# Mus musculus Nfia – Nuclear factor 1 A-type [Q02780]

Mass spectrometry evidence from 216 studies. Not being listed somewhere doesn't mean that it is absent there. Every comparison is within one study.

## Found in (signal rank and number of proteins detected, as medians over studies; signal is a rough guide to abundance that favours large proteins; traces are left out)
* embryonic cerebral cortex	no. 620 of 6200 (2 studies, 550 to 680)
* adipose tissue	no. 1000 of 6500 (1 study)
* cortical projection neurons	no. 480 of 1400 (1 study)
* thoracic aorta	no. 1200 of 7900 (1 study)
* aorta	no. 1100 of 4800 (1 study)
* astrocytes	no. 1300 of 6800 (2 studies, 1300 to 1400)
* cortical cultures (Mus musculus with Human alphaherpesvirus 1)	no. 1100 of 4100 (1 study)
* inhibitory forebrain neurons	no. 1100 of 3800 (1 study)
* cortical cultures	no. 1200 of 4200 (1 study)
* neural stem cells	no. 1500 of 6500 (2 studies, 1200 to 1900)
* ovary	no. 1700 of 6900 (2 studies, 1500 to 2000)
* spinal cord neural stem cells	no. 1500 of 5400 (1 study)
* cerebellum	no. 1800 of 6300 (6 studies, 740 to 2400)
* brain endothelial cells	no. 1500 of 4300 (2 studies, 1300 to 1600)
* microglia	no. 1900 of 6700 (6 studies, 1200 to 4900)
* neural progenitor cells	no. 1100 of 2400 (1 study)
* cortical GFP-negative cells	no. 1500 of 3900 (2 studies, 1400 to 1600)
* dorsal root ganglion	no. 2300 of 8800 (2 studies, 2200 to 2400)
* retina	no. 1800 of 4800 (3 studies, 1600 to 3300)
* neocortex	no. 1900 of 5100 (1 study)
* forebrain	no. 2400 of 7600 (1 study)
* left atrium	no. 2000 of 5300 (2 studies, 2000 to 2100)
* muscle stem cells	no. 2200 of 5900 (2 studies, 270 to 4000)
* circle of Willis	no. 1900 of 4000 (1 study)
* cardiac outflow tract	no. 2400 of 6200 (1 study)
* Paneth cells (Mus musculus with Salmonella enterica)	no. 2100 of 4600 (1 study)
* CT26 cells	no. 1400 of 2100 (1 study)
* cortical neurons	no. 2400 of 5800 (4 studies, 1000 to 3900)
* glomerulus	no. 2500 of 6300 (3 studies, 2300 to 4200)
* embryo head	no. 2700 of 7400 (1 study)
* right atrium	no. 2400 of 5500 (2 studies, 2200 to 2600)
* hepatocytes	no. 2300 of 5300 (4 studies, 1100 to 3000)
* skin fibroblasts	no. 2400 of 5400 (1 study)
* Paneth cells	no. 2300 of 4600 (1 study)
* peritoneal macrophages	no. 2800 of 6800 (1 study)
* hippocampal neurons	no. 3000 of 8000 (1 study)
* quadriceps muscle	no. 2200 of 4000 (1 study)
* testis	no. 3200 of 8400 (3 studies, 3000 to 4500)
* liver	no. 2600 of 5700 (50 studies, middle half 2100 to 3200)
* right ventricle	no. 2500 of 4900 (2 studies, 2300 to 2600)
* spinal cord stem cell cultures	no. 2500 of 4900 (1 study)
* liver endothelial cells	no. 2300 of 4100 (1 study)
* cortical thymic epithelial cells	no. 2000 of 2900 (1 study)
* reprogrammed hepatocytes	no. 2200 of 3800 (1 study)
* left ventricle	no. 2500 of 4800 (2 studies, 2500 to 2600)
* alveolar type 2 cells	no. 2300 of 3700 (1 study)
* pancreas	no. 3200 of 7400 (2 studies, 2400 to 4100)
* kidney tubules	no. 2900 of 6100 (2 studies, 2500 to 3300)
* cardiomyocytes	no. 2900 of 5800 (2 studies, 1800 to 4000)
* diaphragm	no. 3000 of 6100 (1 study)
* liver sinusoidal endothelial cells	no. 3100 of 6500 (1 study)
* brown adipose tissue	no. 2800 of 5300 (7 studies, 1200 to 3500)
* lung	no. 3300 of 7300 (8 studies, middle half 2500 to 3900)
* tendon	no. 2400 of 3600 (1 study)
* thymus	no. 3500 of 7900 (2 studies, 3500 to 3600)
* peritoneal mast cells	no. 2700 of 4700 (1 study)
* dentate gyrus granule cell layer	no. 2400 of 3700 (1 study)
* cancer-associated fibroblasts	no. 3000 of 5500 (1 study)
* BV-2 cells	no. 3600 of 8100 (1 study)
* glomerular endothelial cells	no. 2600 of 4000 (1 study)
* jejunum	no. 3600 of 7600 (2 studies, 2700 to 4400)
* cultured microglia	no. 3500 of 7000 (1 study)
* heart	no. 2900 of 4900 (9 studies, middle half 2000 to 3100)
* kidney	no. 3400 of 6600 (13 studies, middle half 3000 to 3900)
* stomach	no. 3700 of 7700 (3 studies, 3600 to 4500)
* cecum	no. 2700 of 4200 (1 study)
* cerebral cortex	no. 3500 of 7000 (3 studies, 990 to 4300)
* spinal cord	no. 3100 of 5400 (2 studies, 2300 to 3900)
* skeletal muscle	no. 3200 of 5600 (4 studies, 700 to 4500)
* brain	no. 3600 of 7100 (10 studies, middle half 2200 to 3900)
* subcutaneous white adipose tissue	no. 3600 of 7100 (2 studies, 3600 to 3700)
* IMG microglial cells	no. 3800 of 7700 (2 studies, 3100 to 4400)
* bEnd.3 cells	no. 3200 of 5300 (2 studies, 2700 to 3600)
* epididymal white adipose tissue	no. 3200 of 5500 (4 studies, 2300 to 4000)
* small intestine	no. 3400 of 6000 (2 studies, 3200 to 3500)
* intestinal epithelial cells	no. 3800 of 7300 (1 study)
* B16-F10 cells	no. 3800 of 7400 (1 study)
* cortical neurons (Mus musculus with West Nile virus)	no. 3100 of 4800 (1 study)
* forebrain excitatory neurons	no. 3100 of 4700 (1 study)
* spleen	no. 4100 of 8100 (5 studies, 3000 to 5200)
* gonadal adipose tissue	no. 3700 of 6400 (1 study)
* preCFU-E bone marrow progenitors	no. 3100 of 4400 (1 study)
* peritoneal exudate cells	no. 3200 of 4700 (1 study)
* visceral adipose tissue	no. 4400 of 8700 (1 study)
* gonadal white adipocytes	no. 4100 of 7600 (1 study)
* hippocampus	no. 4000 of 7300 (5 studies, 2100 to 5200)
* intestine	no. 4200 of 7800 (2 studies, 3600 to 4800)
* tenocytes	no. 3700 of 6200 (1 study)
* heart left ventricle	no. 3400 of 5100 (2 studies)
* colon epithelium (Mus musculus with Citrobacter rodentium)	no. 3800 of 6300 (1 study)
* large intestine	no. 4100 of 7300 (1 study)
* subcutaneous adipose tissue	no. 4500 of 8700 (1 study)
* colon	no. 4600 of 8800 (3 studies, 2000 to 6000)
* embryonic fibroblasts	no. 4100 of 6900 (3 studies, 1500 to 6200)
* immortalized bone marrow-derived macrophages	no. 4000 of 6300 (1 study)
* CD8+ T cells	no. 4400 of 7400 (2 studies, 4000 to 4800)
* BMA3.1A7 cells	no. 3900 of 5500 (1 study)
* glomeruli	no. 5300 of 9700 (1 study)
* pancreatic cancer cells	no. 4500 of 7100 (1 study)
* mast cells	no. 4400 of 6600 (1 study)
* colon epithelial cells	no. 4500 of 6800 (1 study)
* podocytes	no. 4700 of 7400 (1 study)
* spermatogonia	no. 4900 of 7300 (1 study)
* Th2 cells	no. 4800 of 7100 (1 study)
* thalamus	no. 5600 of 8800 (1 study)
* kidney glomerulus	no. 6100 of 8800 (1 study)

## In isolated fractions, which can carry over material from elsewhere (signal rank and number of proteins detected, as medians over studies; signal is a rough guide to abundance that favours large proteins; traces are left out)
* liver, pericentric heterochromatin	no. 430 of 2100 (1 study)
* tail tendon, soluble fraction	no. 630 of 2600 (1 study)
* brain microvessels, microvascular fragments	no. 1400 of 9100 (1 study)
* liver, nuclear extract	no. 1800 of 6500 (1 study)

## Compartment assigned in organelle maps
* nucleus, including nuclear pore complex	cortical neurons

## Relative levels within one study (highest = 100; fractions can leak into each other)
* left atrium 100, right atrium 85, left ventricle 52, right ventricle 44
* microglia 100, cultured microglia 14, BV-2 cells 12
* cerebellum 100, hippocampus 30, cerebral cortex 16
* liver 100, kidney 75, small intestine 70, subcutaneous white adipose tissue 69, down to brain 21
* dorsal root ganglion 100, paw skin 66, sciatic nerve 54, dorsal spinal cord 28
* fractions of neural stem cells: nucleus 100, whole 33, cytosol 22
* cerebellum 100, septum 24, hippocampus 22, tectum 22, down to olfactory bulb 20

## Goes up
* DSS colitis day 80 vs healthy, in decellularized extracellular matrix of colon from mice: 1.9× (n=5)
* CYLD-deficient vs wild-type, day 4 of reprogramming, in mouse embryonic fibroblasts and early iPSC colonies during reprogramming with Yamanaka factors: 1.6× (n=3)
* Slc6a6 (TauT) knockout vs wild type, in Lin-negative leukemia stem cells sorted from spleens of leukemic mice: 1.5× (n=5)
* GCN2iB vs DMSO, in low arginine medium, in mouse MBEC4 brain microvascular endothelial cells: 2.4× (n=3)
* tirapazamine-resistant subline (kept in 5 µM tirapazamine) vs parental line, in mouse MH22a hepatoma cells: 1.4× (n=3)
* hypoxia vs normoxia, wild type, in murine T cells: 3.7× (n=4)

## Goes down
* 4 weeks vs 1 week of age, in brain of C57BL/6J mice: 1.7× (n=9)
* CD3/CD28 stimulation for 48 h vs not stimulated, Foxk1 knockout, in CD8+ T cells from wild-type mice: quantified only in KO unstimulated (n=4)
* medium from Atg7 knockout adipocytes vs medium from wild type adipocytes, both on high-fat diet, in medium conditioned for 24 h by gonadal white adipose tissue adipocytes from high-fat-diet-fed mice: 2× (n=4)
* LPS (24 h) vs untreated, in wild type cells, in immortalized adult-derived mouse microglial (IMG) cells: 1.6× (n=3)
* hepatocyte Tsc1 knockout with RagA GTP vs wild type, in livers of adult female mice after 24 h fasting: 1.4× (n=4)
* liver-specific Lonp1 knockout vs wild type, in liver of mice: 2× (n=3)
* IgE, IL-4 and IL-33 vs untreated, in cultured primary mouse mast cells: 1.5× (n=4)
* low arginine vs normal arginine medium, both with DMSO, in mouse MBEC4 brain microvascular endothelial cells: 1.9× (n=3)
* day 21 vs day 7 of osteogenic differentiation, in matrix vesicles isolated from extracellular matrix of MC3T3-E1 mouse osteoblast cultures: 2.4× (n=3)
* osmotic stress (sucrose 450 mosm/L, 24 h) vs control medium, both Bpgm knockdown, in mouse embryonic fibroblast (MEF) cells: 2× (n=5)
* Cln3Δex7/8 homozygous vs control, at 12 months of age, in acutely isolated (CD11b MACS) microglia from mice: 2× (n=4)
* 4 weeks vs 1 week of age, in spleen of C57BL/6J mice: 1.5× (n=10)

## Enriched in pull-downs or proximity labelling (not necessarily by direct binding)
* GR ChIP vs IgG ChIP, high-fat diet, in anti-GR chromatin pull-downs from liver of mice on a high-fat diet vs anti-IgG chromatin pull-downs from liver of mice on a high-fat diet: quantified only in HF GR (n=3)
* PROX1 pull-down vs IgG control, in chromatin immunoprecipitates from formaldehyde-crosslinked liver of C57BL/6N mice: 2.1× (n=4)
* GST-Zfp697 pull-down vs GST alone, in GST pull-downs from nuclear extracts of livers of adult male C57BL/6N mice: 2.3× (n=3)

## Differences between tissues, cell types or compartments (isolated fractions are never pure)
* cerebellum vs frontal cortex, in Mus musculus: 4.5× higher (n=8)
* dorsal spinal cord vs dorsal root ganglia, in Mus musculus: 3.5× lower (n=6)
* kidney vs liver, ZT4, in Mus musculus nuclear extract: 2.8× lower (n=3)
* kidney vs liver, ZT7, in Mus musculus nuclear extract: 1.8× lower (n=3)
* kidney vs liver, ZT10, in Mus musculus nuclear extract: 2.1× lower (n=3)
* left atrium vs left ventricle, in heart tissue of mice: 1.8× higher (n=3)
* Lgr5-high cells vs Lgr5-low cells, in Mus musculus: 1.5× higher (n=12)
* liver vs brain, in Mus musculus: 1.5× higher (n=2)
* lung vs liver, ZT7, in Mus musculus nuclear extract: 1.5× lower (n=3)
* nucleus vs whole cell input, in mouse neural stem cells: 3× higher (n=4)
* nucleus vs cytosol, in mouse neural stem cells: 4.5× higher (n=4)
* right atrium vs right ventricle, in heart tissue of mice: 1.8× higher (n=3)

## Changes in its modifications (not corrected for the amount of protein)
* S281 phosphorylation (Q02780): insulin (100 nM, 10 min) vs no insulin, in antimycin A-treated cells, in mouse 3T3-L1 adipocytes differentiated in culture: 2.1× higher (n=4)
* S281 phosphorylation (Q02780): chronic insulin vs untreated, both insulin-stimulated, in mouse 3T3-L1 adipocytes differentiated in culture: 2.2× lower (n=4)
* S281 phosphorylation (Q02780): TNF vs untreated, both insulin-stimulated, in mouse 3T3-L1 adipocytes differentiated in culture: 2.3× lower (n=4)
* S281 phosphorylation (Q02780): antimycin A vs untreated, both unstimulated, in mouse 3T3-L1 adipocytes differentiated in culture: 2.4× lower (n=4)
* S288 phosphorylation (Q02780): insulin stimulation vs no insulin, both untreated, in 3T3-L1 adipocytes differentiated in culture from fibroblasts: quantified only in control insulin (n=4)
* S288 phosphorylation (Q02780): chronic insulin vs untreated, both insulin-stimulated, in mouse 3T3-L1 adipocytes differentiated in culture: 3.7× lower (n=4)
* S288 phosphorylation (Q02780): day 3 vs day 1 after plating, Erk1 R84H, in mouse NIH3T3 cell clones stably expressing human Erk1: 3.2× lower (n=3)
* S288 phosphorylation (Q02780): BVD-523 vs no inhibitor, Erk1 R84S, day 3, in mouse NIH3T3 cell clones stably expressing human Erk1: 2.3× lower (n=3)
* S297 phosphorylation (Q02780): pilocarpine-induced status epilepticus vs mock treatment, both 4 h after, diazepam given to both, in hippocampus of adult male C57BL/6N mice: 1.5× higher (n=4)
* S303 phosphorylation (Q02780): insulin stimulation vs no insulin, both untreated, in 3T3-L1 adipocytes differentiated in culture from fibroblasts: 7.6× higher (n=4)
* S303 phosphorylation (Q02780): LY2090314 (100 nM, 20 min) vs DMSO, in mouse 3T3-L1 adipocytes differentiated in culture: 2× higher (n=4)
* S303 phosphorylation (Q02780): insulin (100 nM, 10 min) vs no insulin, in control cells, in mouse 3T3-L1 adipocytes differentiated in culture: 12× higher (n=6)
* S303 phosphorylation (Q02780): insulin (100 nM, 10 min) vs no insulin, in dexamethasone-treated cells, in mouse 3T3-L1 adipocytes differentiated in culture: 7.2× higher (n=4)
* S303 phosphorylation (Q02780): insulin (100 nM, 10 min) vs no insulin, in TNF-treated cells, in mouse 3T3-L1 adipocytes differentiated in culture: 5.1× higher (n=4); this study has 6 more such comparisons
* S303 phosphorylation (Q02780): long-acting glucagon analogue vs vehicle, wild type on high-fat diet, in liver of mice: 2.5× lower (n=4)
* S310 phosphorylation (Q02780): insulin (100 nM, 10 min) vs no insulin, in control cells, in mouse 3T3-L1 adipocytes differentiated in culture: 3.9× lower (n=6)
* S310 phosphorylation (Q02780): insulin (100 nM, 10 min) vs no insulin, in dexamethasone-treated cells, in mouse 3T3-L1 adipocytes differentiated in culture: 2.9× lower (n=4)
* S310 phosphorylation (Q02780): insulin (100 nM, 10 min) vs no insulin, in TNF-treated cells, in mouse 3T3-L1 adipocytes differentiated in culture: 3.4× lower (n=4)
* S310 phosphorylation (Q02780): insulin (100 nM, 10 min) vs no insulin, in MPQ-treated cells, in mouse 3T3-L1 adipocytes differentiated in culture: 3.5× lower (n=4); this study has 2 more such comparisons
* S310 phosphorylation (Q02780): Fgfr2 lacking exon 18 overexpression vs GFP, in mouse NMuMG mammary epithelial cells stably expressing the indicated construct: 1.7× lower (n=4)
* S310 phosphorylation (Q02780): Fgfr2 lacking exon 18 vs full-length Fgfr2, in mouse NMuMG mammary epithelial cells stably expressing the indicated construct: 1.5× lower (n=4)
* S323 phosphorylation (Q02780): TrkC D240A;D242A knock-in vs wild type, in cortex of 4-6 week-old mice: 1.6× lower (n=4)
* S342 phosphorylation (Q02780): HBSS starvation (1 h) vs fed DMEM, in ULK1-re-expressing cells, in ULK1/ULK2 double knockout mouse embryonic fibroblasts: 1.7× lower (n=5)
* S356 phosphorylation (Q02780): insulin (100 nM, 10 min) vs no insulin, in control cells, in mouse 3T3-L1 adipocytes differentiated in culture: 1.9× higher (n=6)
* S356 phosphorylation (Q02780): chronic insulin vs untreated, both insulin-stimulated, in mouse 3T3-L1 adipocytes differentiated in culture: 3× lower (n=4)
* S356 phosphorylation (Q02780): antimycin A vs untreated, both insulin-stimulated, in mouse 3T3-L1 adipocytes differentiated in culture: 1.9× lower (n=4)
* S358 phosphorylation (Q02780): insulin (100 nM, 10 min) vs no insulin, in antimycin A-treated cells, in mouse 3T3-L1 adipocytes differentiated in culture: 2.3× lower (n=4)
* S364 phosphorylation (Q02780): insulin (100 nM, 10 min) vs no insulin, in antimycin A-treated cells, in mouse 3T3-L1 adipocytes differentiated in culture: 2.1× higher (n=4)
* S383 phosphorylation (Q02780): BCNU and auranofin (2 h) vs untreated, both stimulated with insulin, in 3T3-L1 adipocytes differentiated in culture from fibroblasts: 2.1× higher (n=4)
* S383 phosphorylation (Q02780): insulin stimulation vs no insulin, both untreated, in 3T3-L1 adipocytes differentiated in culture from fibroblasts: 2.1× higher (n=4)
* S396 phosphorylation (Q02780): insulin (100 nM, 10 min) vs no insulin, in control cells, in mouse 3T3-L1 adipocytes differentiated in culture: 7.5× higher (n=6)
* S396 phosphorylation (Q02780): insulin (100 nM, 10 min) vs no insulin, in dexamethasone-treated cells, in mouse 3T3-L1 adipocytes differentiated in culture: 6.3× higher (n=4)
* S396 phosphorylation (Q02780): insulin (100 nM, 10 min) vs no insulin, in TNF-treated cells, in mouse 3T3-L1 adipocytes differentiated in culture: 6.6× higher (n=4)
* S396 phosphorylation (Q02780): insulin (100 nM, 10 min) vs no insulin, in MPQ-treated cells, in mouse 3T3-L1 adipocytes differentiated in culture: 9.2× higher (n=4); this study has 5 more such comparisons
* T367 phosphorylation (Q02780): TNF vs untreated, both insulin-stimulated, in mouse 3T3-L1 adipocytes differentiated in culture: 2× lower (n=4)
* T370 phosphorylation (Q02780): chronic insulin vs untreated, both insulin-stimulated, in mouse 3T3-L1 adipocytes differentiated in culture: 1.9× lower (n=4)
* T370 phosphorylation (Q02780): TNF vs untreated, both insulin-stimulated, in mouse 3T3-L1 adipocytes differentiated in culture: 2.9× lower (n=4)
* T370 phosphorylation (Q02780): TNF vs untreated, both unstimulated, in mouse 3T3-L1 adipocytes differentiated in culture: 2.3× lower (n=4)
* T378 phosphorylation (Q02780): chronic insulin vs untreated, both insulin-stimulated, in mouse 3T3-L1 adipocytes differentiated in culture: 1.9× lower (n=4)
* T378 phosphorylation (Q02780): TNF vs untreated, both insulin-stimulated, in mouse 3T3-L1 adipocytes differentiated in culture: 3.8× lower (n=4)
* T378 phosphorylation (Q02780): TNF vs untreated, both unstimulated, in mouse 3T3-L1 adipocytes differentiated in culture: 3× lower (n=4)
* T390 phosphorylation (Q02780): insulin (100 nM, 10 min) vs no insulin, in dexamethasone-treated cells, in mouse 3T3-L1 adipocytes differentiated in culture: 2.9× lower (n=4)
* T390 phosphorylation (Q02780): insulin (100 nM, 10 min) vs no insulin, in MPQ-treated cells, in mouse 3T3-L1 adipocytes differentiated in culture: 2× lower (n=4)
* T390 phosphorylation (Q02780): TNF vs untreated, both insulin-stimulated, in mouse 3T3-L1 adipocytes differentiated in culture: 1.6× lower (n=4)
* T395 phosphorylation (Q02780): insulin (100 nM, 10 min) vs no insulin, in control cells, in mouse 3T3-L1 adipocytes differentiated in culture: 6.9× higher (n=6)
* T395 phosphorylation (Q02780): insulin (100 nM, 10 min) vs no insulin, in dexamethasone-treated cells, in mouse 3T3-L1 adipocytes differentiated in culture: 7.5× higher (n=4)
* T395 phosphorylation (Q02780): insulin (100 nM, 10 min) vs no insulin, in MPQ-treated cells, in mouse 3T3-L1 adipocytes differentiated in culture: 8.9× higher (n=4)
* T395 phosphorylation (Q02780): chronic insulin vs untreated, both insulin-stimulated, in mouse 3T3-L1 adipocytes differentiated in culture: 6.2× lower (n=4)
* T395 phosphorylation (Q02780): TNF vs untreated, both insulin-stimulated, in mouse 3T3-L1 adipocytes differentiated in culture: 3.2× lower (n=4)